LOC101264237 (Peptidase A1 domain-containing protein) in Solanum lycopersicum

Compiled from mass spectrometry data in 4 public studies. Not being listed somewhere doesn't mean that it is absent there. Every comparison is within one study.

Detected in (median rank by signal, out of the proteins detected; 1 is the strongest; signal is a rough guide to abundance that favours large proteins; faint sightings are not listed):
• xylem sap (Solanum lycopersicum with Fusarium oxysporum) | no. 1 of 360 (1 study)
• xylem sap | no. 2 of 340 (1 study)
• leaf | no. 640 of 2100 (1 study)

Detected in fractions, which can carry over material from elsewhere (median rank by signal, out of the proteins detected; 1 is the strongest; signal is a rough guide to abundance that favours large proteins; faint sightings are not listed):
• leaf, apoplast | no. 19 of 520 (1 study)
• phloem exudate | no. 280 of 1900 (1 study)